## Rattus norvegicus Nr2f2 – COUP transcription factor 2

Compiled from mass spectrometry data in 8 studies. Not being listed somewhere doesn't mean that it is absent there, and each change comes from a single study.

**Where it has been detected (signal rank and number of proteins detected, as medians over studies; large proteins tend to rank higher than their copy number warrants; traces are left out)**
cortical neurons  no. 2800 of 4700 (1 study)
medial amygdala  no. 2800 of 4500 (1 study)
glomerulus  no. 4000 of 6200 (1 study)
right atrium  no. 3900 of 5700 (1 study)
kidney tubules  no. 4100 of 5900 (1 study)
bone marrow mesenchymal stromal cells  no. 4800 of 7300 (1 study)
primitive heart tube  no. 4900 of 7100 (1 study)
INS-1E cells  no. 6500 of 10000 (1 study)

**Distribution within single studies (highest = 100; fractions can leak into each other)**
fractions of INS-1E cells: nucleus 100, membranes 49, whole 24, cytoplasm 7

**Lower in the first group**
3D spheroid culture vs 2D monolayer culture [primary cells from DMBA-induced mammary tumours of female Wistar rats, expanded in culture]: 2.1× (n=5)

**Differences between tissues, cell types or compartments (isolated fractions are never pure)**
membrane fraction vs total lysate [Rattus norvegicus INS-1E cells]: 1.6× higher (n=3)
nucleus vs total lysate [Rattus norvegicus INS-1E cells]: 3.8× higher (n=3)